Cavia porcellus XDH Uncharacterized protein [H0V4L5]

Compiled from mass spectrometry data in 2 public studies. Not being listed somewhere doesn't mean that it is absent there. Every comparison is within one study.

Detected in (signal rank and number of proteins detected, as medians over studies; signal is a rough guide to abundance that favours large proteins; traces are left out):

- choroid — no. 39 of 6700 (1 study)
- sclera — no. 55 of 6100 (1 study)
- cochlea — no. 460 of 1300 (1 study)
- retina — no. 2600 of 6600 (1 study)